== Zinc finger chaperone zpr1 (zpr1), Schizosaccharomyces pombe ==

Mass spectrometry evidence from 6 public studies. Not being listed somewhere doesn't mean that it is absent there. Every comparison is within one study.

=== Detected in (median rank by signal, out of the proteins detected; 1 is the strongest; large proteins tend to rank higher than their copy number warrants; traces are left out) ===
  cultured cells [#460 of 1800 (4 studies, 230 to 650)]

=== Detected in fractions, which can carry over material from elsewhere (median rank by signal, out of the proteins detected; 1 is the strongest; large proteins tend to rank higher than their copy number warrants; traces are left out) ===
  cultured cells, culture medium [#650 of 2800 (1 study)]

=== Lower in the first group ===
  Schizosaccharomyces pombe whole-cell lysates; phosphate-free medium for 4 h vs before starvation: 1.4x
  Schizosaccharomyces pombe whole-cell lysates; phosphate-free medium for 8 h vs before starvation: 2x
  Schizosaccharomyces pombe whole-cell lysates; phosphate-free medium for 12 h vs before starvation: 2.2x
  Schizosaccharomyces pombe whole-cell lysates; phosphate-free medium for 24 h vs before starvation: 2.6x